## Dimt1, rRNA adenine N(6)-methyltransferase in Rattus norvegicus

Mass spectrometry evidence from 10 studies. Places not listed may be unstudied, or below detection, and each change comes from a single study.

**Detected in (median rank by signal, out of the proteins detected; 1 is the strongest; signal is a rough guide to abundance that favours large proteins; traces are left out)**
- heart primordium: #1400 of 7200 (1 study)
- primitive heart tube: #1400 of 7100 (1 study)
- INS-1E cells: #2400 of 10000 (1 study)
- RCS cells: #1400 of 3400 (1 study)
- bone marrow mesenchymal stromal cells: #2600 of 7300 (1 study)
- astrocytes: #2000 of 3700 (1 study)
- INS-1 cells: #2800 of 5000 (1 study)
- R28 cells: #2900 of 4200 (1 study)
- NR8383 cells: #3900 of 6000 (1 study)

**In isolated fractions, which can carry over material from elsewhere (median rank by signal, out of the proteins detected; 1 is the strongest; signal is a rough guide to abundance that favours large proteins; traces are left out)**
- INS-1E cells, nucleus: #780 of 9300 (1 study)
- INS-1E cells, membranes: #1600 of 9300 (1 study)

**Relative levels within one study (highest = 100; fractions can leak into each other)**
- fractions of INS-1E cells: nucleus 100, membranes 25, whole 16, cytoplasm 4

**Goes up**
- neonatal rat ventricular myocytes in culture | Tbx18 transduction vs GFP transduction | 1.3-fold (n=5)

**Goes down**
- membrane-enriched fraction of rat L6 myoblast cell line differentiated into myotubes | 3 days of differentiation vs undifferentiated myoblasts | 1.5-fold (n=3)
- membrane-enriched fraction of rat L6 myoblast cell line differentiated into myotubes | 7-day myotubes vs undifferentiated myoblasts | 1.5-fold (n=3)

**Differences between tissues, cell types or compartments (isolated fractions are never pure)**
- Rattus norvegicus INS-1E cells | cytoplasm vs total lysate | 5.2-fold lower (n=3)
- Rattus norvegicus INS-1E cells | nucleus vs total lysate | 6.1-fold higher (n=3)